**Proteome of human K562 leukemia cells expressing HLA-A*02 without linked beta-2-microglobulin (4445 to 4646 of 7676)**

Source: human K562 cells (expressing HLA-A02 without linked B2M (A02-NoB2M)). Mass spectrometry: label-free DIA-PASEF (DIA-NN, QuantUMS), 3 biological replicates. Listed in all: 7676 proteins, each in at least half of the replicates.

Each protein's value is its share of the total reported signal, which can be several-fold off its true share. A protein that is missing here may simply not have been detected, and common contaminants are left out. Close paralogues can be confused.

Pleckstrin homology domain-containing family F member 1 (PLEKHF1) [Q96S99]: 26 ppm; Zinc finger protein 592 (ZNF592) [Q92610]: 26 ppm; Vacuolar protein sorting-associated protein 8 homolog (VPS8) [Q8N3P4]: 26 ppm; Centromere protein Q (CENPQ) [Q7L2Z9]: 26 ppm; Uncharacterized protein KIAA0513 (KIAA0513) [O60268]: 26 ppm; Centrin-3 (CETN3) [O15182]: 26 ppm; Geranylgeranyl transferase type-1 subunit beta (PGGT1B) [P53609]: 26 ppm; Nuclear receptor subfamily 2 group F member 6 (NR2F6) [P10588]: 26 ppm; Transport and Golgi organization protein 2 homolog (TANGO2) [Q6ICL3]: 26 ppm; Coiled-coil domain-containing protein 91 (CCDC91) [Q7Z6B0]: 26 ppm; Transcription initiation factor IIE subunit beta (GTF2E2) [P29084]: 26 ppm; Glutamyl-tRNA(Gln) amidotransferase subunit C, mitochondrial (GATC) [O43716]: 26 ppm; Anaphase-promoting complex subunit 10 (ANAPC10) [Q9UM13]: 26 ppm; Solute carrier family 12 member 2 (SLC12A2) [P55011]: 26 ppm; Probable RNA-binding protein 19 (RBM19) [Q9Y4C8]: 26 ppm; Proteasome subunit beta type-9 (PSMB9) [P28065]: 26 ppm.
Sideroflexin-4 (SFXN4) [Q6P4A7]: 26 ppm; Mediator of RNA polymerase II transcription subunit 17 (MED17) [Q9NVC6]: 26 ppm; Integrator complex subunit 2 (INTS2) [Q9H0H0]: 26 ppm; Epithelial cell adhesion molecule (EPCAM) [P16422]: 26 ppm; Glycerol-3-phosphate acyltransferase 3 (GPAT3) [Q53EU6]: 26 ppm; Peptidyl-prolyl cis-trans isomerase FKBP9 (FKBP9) [O95302]: 26 ppm; TBC1 domain family member 22B (TBC1D22B) [Q9NU19]: 26 ppm; Glutathione-specific gamma-glutamylcyclotransferase 2 (CHAC2) [Q8WUX2]: 26 ppm; Xaa-Pro aminopeptidase 3 (XPNPEP3) [Q9NQH7]: 26 ppm; Hephaestin (HEPH) [Q9BQS7]: 26 ppm; Alpha-2-macroglobulin receptor-associated protein (LRPAP1) [P30533]: 26 ppm; PHD finger protein 14 (PHF14) [O94880]: 26 ppm; RNA polymerase II subunit A C-terminal domain phosphatase (CTDP1) [Q9Y5B0]: 25 ppm; NADP-dependent malic enzyme (ME1) [P48163]: 25 ppm; E3 ubiquitin-protein ligase KCMF1 (KCMF1) [Q9P0J7]: 25 ppm; Small VCP/p97-interacting protein (SVIP) [Q8NHG7]: 25 ppm.
Hematopoietically-expressed homeobox protein HHEX (HHEX) [Q03014]: 25 ppm; Mitotic deacetylase-associated SANT domain protein (MIDEAS) [Q6PJG2]: 25 ppm; Mitochondrial glutathione transporter SLC25A40 (SLC25A40) [Q8TBP6]: 25 ppm; Pre-rRNA-processing protein TSR2 homolog (TSR2) [Q969E8]: 25 ppm; Secretory carrier-associated membrane protein 2 (SCAMP2) [O15127]: 25 ppm; Transcription factor JunB (JUNB) [P17275]: 25 ppm; Structural maintenance of chromosomes protein 5 (SMC5) [Q8IY18]: 25 ppm; Protein-S-isoprenylcysteine O-methyltransferase (ICMT) [O60725]: 25 ppm; Disks large homolog 1 (DLG1) [Q12959]: 25 ppm; Endophilin-A3 (SH3GL3) [Q99963]: 25 ppm; Protein Mis18-beta (OIP5) [O43482]: 25 ppm; Dual specificity protein kinase TTK (TTK) [P33981]: 25 ppm; Steroid hormone receptor ERR1 (ESRRA) [P11474]: 25 ppm; Syntaxin-17 (STX17) [P56962]: 25 ppm; Zinc finger matrin-type protein 2 (ZMAT2) [Q96NC0]: 25 ppm; mRNA (2'-O-methyladenosine-N(6)-)-methyltransferase (PCIF1) [Q9H4Z3]: 25 ppm.
Transforming acidic coiled-coil-containing protein 1 (TACC1) [O75410]: 25 ppm; Mitochondrial import inner membrane translocase subunit Tim8 B (TIMM8B) [Q9Y5J9]: 25 ppm; CTD small phosphatase-like protein 2 (CTDSPL2) [Q05D32]: 25 ppm; RecQ-mediated genome instability protein 2 (RMI2) [Q96E14]: 25 ppm; Nuclear prelamin A recognition factor (NARF) [Q9UHQ1]: 25 ppm; Phosphatidate cytidylyltransferase 2 (CDS2) [O95674]: 25 ppm; Guanine nucleotide exchange factor for Rab-3A (RAB3IL1) [Q8TBN0]: 25 ppm; Protein NCBP2AS2 (NCBP2AS2) [Q69YL0]: 25 ppm; 1-acylglycerol-3-phosphate O-acyltransferase ABHD5 (ABHD5) [Q8WTS1]: 25 ppm; 5-phosphohydroxy-L-lysine phospho-lyase (PHYKPL) [Q8IUZ5]: 25 ppm; Centromere protein M (CENPM) [Q9NSP4]: 25 ppm; Thioredoxin-like protein 4A (TXNL4A) [P83876]: 25 ppm; Tubulin--tyrosine ligase (TTL) [Q8NG68]: 25 ppm; Ankyrin repeat domain-containing protein 54 (ANKRD54) [Q6NXT1]: 25 ppm; Phosphofurin acidic cluster sorting protein 1 (PACS1) [Q6VY07]: 25 ppm; SWI/SNF-related matrix-associated actin-dependent regulator of chromatin subfamily E member 1-related (HMG20B) [Q9P0W2]: 25 ppm.
TBC1 domain family member 9B (TBC1D9B) [Q66K14]: 25 ppm; F-BAR domain only protein 2 (FCHO2) [Q0JRZ9]: 25 ppm; UPF0462 protein C4orf33 (C4orf33) [Q8N1A6]: 25 ppm; Protein YIPF6 (YIPF6) [Q96EC8]: 25 ppm; Major centromere autoantigen B (CENPB) [P07199]: 25 ppm; Ubiquinone biosynthesis monooxygenase COQ6, mitochondrial (COQ6) [Q9Y2Z9]: 25 ppm; Mediator of RNA polymerase II transcription subunit 25 (MED25) [Q71SY5]: 25 ppm; Craniofacial development protein 1 (CFDP1) [Q9UEE9]: 25 ppm; Apolipoprotein L2 (APOL2) [Q9BQE5]: 25 ppm; Cytochrome b-245 light chain (CYBA) [P13498]: 25 ppm; Meiotic nuclear division protein 1 homolog (MND1) [Q9BWT6]: 25 ppm; ADP-ribosylation factor GTPase-activating protein 3 (ARFGAP3) [Q9NP61]: 25 ppm; F-box only protein 4 (FBXO4) [Q9UKT5]: 25 ppm; Bifunctional 3'-5' exonuclease/ATP-dependent helicase WRN (WRN) [Q14191]: 25 ppm; Ribonucleoside-diphosphate reductase subunit M2 B (RRM2B) [Q7LG56]: 25 ppm; Ashwin (C2orf49) [Q9BVC5]: 25 ppm.
AP-1 complex subunit sigma-2 (AP1S2) [P56377]: 25 ppm; PHD finger protein 23 (PHF23) [Q9BUL5]: 25 ppm; Deoxyribose-phosphate aldolase (DERA) [Q9Y315]: 25 ppm; Sorting nexin-33 (SNX33) [Q8WV41]: 25 ppm; Transcription initiation factor TFIID subunit 10 (TAF10) [Q12962]: 25 ppm; Receptor-type tyrosine-protein phosphatase alpha (PTPRA) [P18433]: 25 ppm; Protein kinase C and casein kinase substrate in neurons protein 3 (PACSIN3) [Q9UKS6]: 25 ppm; Cell cycle checkpoint protein RAD1 (RAD1) [O60671]: 25 ppm; N-lysine methyltransferase SMYD2 (SMYD2) [Q9NRG4]: 25 ppm; Poly [ADP-ribose] polymerase tankyrase-1 (TNKS) [O95271]: 25 ppm; Lymphoid enhancer-binding factor 1 (LEF1) [Q9UJU2]: 25 ppm; Collagen alpha-1(XVIII) chain (COL18A1) [P39060]: 25 ppm; Diacylglycerol O-acyltransferase 1 (DGAT1) [O75907]: 25 ppm; NHS-like protein 3 (NHSL3) [Q9P206]: 25 ppm; Biogenesis of lysosome-related organelles complex 1 subunit 4 (BLOC1S4) [Q9NUP1]: 25 ppm; Dehydrogenase/reductase SDR family member 4 (DHRS4) [Q9BTZ2]: 25 ppm.
Non-structural maintenance of chromosomes element 1 homolog (NSMCE1) [Q8WV22]: 25 ppm; Spindle and kinetochore-associated protein 2 (SKA2) [Q8WVK7]: 25 ppm; Protein KRI1 homolog (KRI1) [Q8N9T8]: 25 ppm; Sulfhydryl oxidase 2 (QSOX2) [Q6ZRP7]: 25 ppm; Vacuolar protein sorting-associated protein 37C (VPS37C) [A5D8V6]: 25 ppm; Serine/threonine-protein kinase ATR (ATR) [Q13535]: 24 ppm; Uncharacterized protein C19orf47 (C19orf47) [Q8N9M1]: 24 ppm; Neuronal calcium sensor 1 (NCS1) [P62166]: 24 ppm; PIN2/TERF1-interacting telomerase inhibitor 1 (PINX1) [Q96BK5]: 24 ppm; Lariat debranching enzyme (DBR1) [Q9UK59]: 24 ppm; Small glutamine-rich tetratricopeptide repeat-containing protein beta (SGTB) [Q96EQ0]: 24 ppm; Sulfite oxidase, mitochondrial (SUOX) [P51687]: 24 ppm; Rho guanine nucleotide exchange factor 7 (ARHGEF7) [Q14155]: 24 ppm; Endoplasmic reticulum-Golgi intermediate compartment protein 2 (ERGIC2) [Q96RQ1]: 24 ppm; Inositol 1,4,5-trisphosphate-gated calcium channel ITPR3 (ITPR3) [Q14573]: 24 ppm; Protein-L-histidine N-pros-methyltransferase (METTL9) [Q9H1A3]: 24 ppm.
Caspase recruitment domain-containing protein 9 (CARD9) [Q9H257]: 24 ppm; BRCA1-A complex subunit RAP80 (UIMC1) [Q96RL1]: 24 ppm; Bromodomain-containing protein 3 (BRD3) [Q15059]: 24 ppm; High affinity copper uptake protein 1 (SLC31A1) [O15431]: 24 ppm; Protein Smaug homolog 2 (SAMD4B) [Q5PRF9]: 24 ppm; NEDD8-conjugating enzyme UBE2F (UBE2F) [Q969M7]: 24 ppm; ATPase MORC2 (MORC2) [Q9Y6X9]: 24 ppm; Zinc finger protein with KRAB and SCAN domains 1 (ZKSCAN1) [P17029]: 24 ppm; FAS-associated death domain protein (FADD) [Q13158]: 24 ppm; Cytoplasmic dynein 1 light intermediate chain 2 (DYNC1LI2) [O43237]: 24 ppm; Methyl-CpG-binding domain protein 2 (MBD2) [Q9UBB5]: 24 ppm; Protein adenylyltransferase SelO, mitochondrial (SELENOO) [Q9BVL4]: 24 ppm; COP9 signalosome complex subunit 7a (COPS7A) [Q9UBW8]: 24 ppm; Mediator of RNA polymerase II transcription subunit 8 (MED8) [Q96G25]: 24 ppm; Sorting nexin-8 (SNX8) [Q9Y5X2]: 24 ppm; ATP-dependent RNA helicase DDX55 (DDX55) [Q8NHQ9]: 24 ppm.
E3 ubiquitin-protein ligase RNF170 (RNF170) [Q96K19]: 24 ppm; Zinc finger protein 428 (ZNF428) [Q96B54]: 24 ppm; AT-rich interactive domain-containing protein 1B (ARID1B) [Q8NFD5]: 24 ppm; LysM and putative peptidoglycan-binding domain-containing protein 2 (LYSMD2) [Q8IV50]: 24 ppm; 5-taurinomethyluridine-[tRNA] synthase subunit MTO1, mitochondrial (MTO1) [Q9Y2Z2]: 24 ppm; Nucleoside diphosphate kinase homolog 7 (NME7) [Q9Y5B8]: 24 ppm; Polyhomeotic-like protein 2 (PHC2) [Q8IXK0]: 24 ppm; Copine-2 (CPNE2) [Q96FN4]: 24 ppm; DNA fragmentation factor subunit beta (DFFB) [O76075]: 24 ppm; Zinc finger TRAF-type-containing protein 1 (ZFTRAF1) [P0DTL6]: 24 ppm; Phosphatase and actin regulator 4 (PHACTR4) [Q8IZ21]: 24 ppm; Heterogeneous nuclear ribonucleoprotein C-like 3 (HNRNPCL3/HNRNPCL4) [B7ZW38]: 24 ppm; 2-5A-dependent ribonuclease (RNASEL) [Q05823]: 24 ppm; Muskelin (MKLN1) [Q9UL63]: 24 ppm; Growth/differentiation factor 15 (GDF15) [Q99988]: 24 ppm; Very long chain fatty acid elongase 1 (ELOVL1) [Q9BW60]: 24 ppm.
Protein FAM204A (FAM204A) [Q9H8W3]: 24 ppm; CDP-diacylglycerol--glycerol-3-phosphate 3-phosphatidyltransferase, mitochondrial (PGS1) [Q32NB8]: 24 ppm; Tumor necrosis factor receptor type 1-associated DEATH domain protein (TRADD) [Q15628]: 24 ppm; BOS complex subunit NOMO2 (NOMO2) [Q5JPE7]: 24 ppm; Claudin domain-containing protein 1 (CLDND1) [Q9NY35]: 24 ppm; Ankyrin repeat domain-containing protein 16 (ANKRD16) [Q6P6B7]: 24 ppm; Protein FAM32A (FAM32A) [Q9Y421]: 24 ppm; TAF6-like RNA polymerase II p300/CBP-associated factor-associated factor 65 kDa subunit 6L (TAF6L) [Q9Y6J9]: 24 ppm; von Hippel-Lindau disease tumor suppressor (VHL) [P40337]: 24 ppm; Sister chromatid cohesion protein DCC1 (DSCC1) [Q9BVC3]: 24 ppm; Hyccin (HYCC1) [Q9BYI3]: 24 ppm; E3 ubiquitin-protein ligase RNF113A (RNF113A) [O15541]: 24 ppm; Transport and Golgi organization protein 6 homolog (TANGO6) [Q9C0B7]: 24 ppm; Tetratricopeptide repeat protein 7B (TTC7B) [Q86TV6]: 24 ppm; ARF GTPase-activating protein GIT1 (GIT1) [Q9Y2X7]: 24 ppm; Cyclin-dependent kinase 2-interacting protein (CINP) [Q9BW66]: 24 ppm.
Protein Churchill (CHURC1) [Q8WUH1]: 24 ppm; DNA polymerase epsilon subunit 2 (POLE2) [P56282]: 24 ppm; Complex I assembly factor TIMMDC1, mitochondrial (TIMMDC1) [Q9NPL8]: 24 ppm; R3H and coiled-coil domain-containing protein 1 (R3HCC1) [Q9Y3T6]: 24 ppm; WD repeat-containing protein 91 (WDR91) [A4D1P6]: 24 ppm; G-protein coupled receptor-associated protein LMBRD2 (LMBRD2) [Q68DH5]: 24 ppm; Proto-oncogene vav (VAV1) [P15498]: 24 ppm; Volume-regulated anion channel subunit LRRC8D (LRRC8D) [Q7L1W4]: 24 ppm; Histone-lysine N-methyltransferase SETD1A (SETD1A) [O15047]: 24 ppm; Sphingosine-1-phosphate lyase 1 (SGPL1) [O95470]: 24 ppm; Magnesium-dependent phosphatase 1 (MDP1) [Q86V88]: 24 ppm; Splicing factor YJU2 (YJU2) [Q9BW85]: 24 ppm; Lysine-specific demethylase 6A (KDM6A) [O15550]: 24 ppm; Dual specificity mitogen-activated protein kinase kinase 4 (MAP2K4) [P45985]: 24 ppm; Phosphopantothenate--cysteine ligase (PPCS) [Q9HAB8]: 24 ppm; Periphilin-1 (PPHLN1) [Q8NEY8]: 24 ppm.
Histone deacetylase 8 (HDAC8) [Q9BY41]: 24 ppm; Thyroid receptor-interacting protein 11 (TRIP11) [Q15643]: 24 ppm; Rab GTPase-activating protein 1-like (RABGAP1L) [Q5R372]: 24 ppm; Ras-related C3 botulinum toxin substrate 3 (RAC3) [P60763]: 24 ppm; Mediator of RNA polymerase II transcription subunit 27 (MED27) [Q6P2C8]: 24 ppm; SHC SH2 domain-binding protein 1 (SHCBP1) [Q8NEM2]: 24 ppm; Small integral membrane protein 12 (SMIM12) [Q96EX1]: 24 ppm; Protein bicaudal D homolog 2 (BICD2) [Q8TD16]: 24 ppm; Mitochondrial carnitine/acylcarnitine carrier protein (SLC25A20) [O43772]: 24 ppm; ER lumen protein-retaining receptor 3 (KDELR3) [O43731]: 24 ppm; Tropomyosin alpha-1 chain (TPM1) [P09493]: 24 ppm; Protein O-linked-mannose beta-1,4-N-acetylglucosaminyltransferase 2 (POMGNT2) [Q8NAT1]: 24 ppm; DNA-directed RNA polymerase I subunit RPA43 (POLR1F) [Q3B726]: 24 ppm; Charged multivesicular body protein 7 (CHMP7) [Q8WUX9]: 24 ppm; Peroxisomal bifunctional enzyme (EHHADH) [Q08426]: 24 ppm; Engulfment and cell motility protein 1 (ELMO1) [Q92556]: 24 ppm.
Proline-serine-threonine phosphatase-interacting protein 2 (PSTPIP2) [Q9H939]: 24 ppm; Glucosamine-6-phosphate deaminase 2 (GNPDA2) [Q8TDQ7]: 23 ppm; CD44 antigen (CD44) [P16070]: 23 ppm; DNA-directed RNA polymerases I, II, and III subunit RPABC2 (POLR2F) [P61218]: 23 ppm; Nuclear receptor coactivator 3 (NCOA3) [Q9Y6Q9]: 23 ppm; Mannosyl-oligosaccharide 1,2-alpha-mannosidase IB (MAN1A2) [O60476]: 23 ppm; Adenosine deaminase (ADA) [P00813]: 23 ppm; Ankyrin repeat domain-containing protein 27 (ANKRD27) [Q96NW4]: 23 ppm; Peroxisomal ATPase PEX6 (PEX6) [Q13608]: 23 ppm; Large ribosomal subunit protein bL35m (MRPL35) [Q9NZE8]: 23 ppm.